Title: rqcP RQC P-site tRNA stabilizing factor in Staphylococcus aureus

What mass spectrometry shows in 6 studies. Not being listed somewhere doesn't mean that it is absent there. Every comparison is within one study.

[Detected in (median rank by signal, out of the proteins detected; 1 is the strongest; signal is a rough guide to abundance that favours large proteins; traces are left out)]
- cultured cells [no. 670 of 1600 (6 studies, 100 to 1000)]

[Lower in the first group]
- growth in milk vs growth on BHI — Staphylococcus aureus JE2 (MRSA) cultures grown on agar — 3.5× (n=5)
- growth in milk vs growth on bovine serum — Staphylococcus aureus JE2 (MRSA) cultures grown on agar — 1.9× (n=5)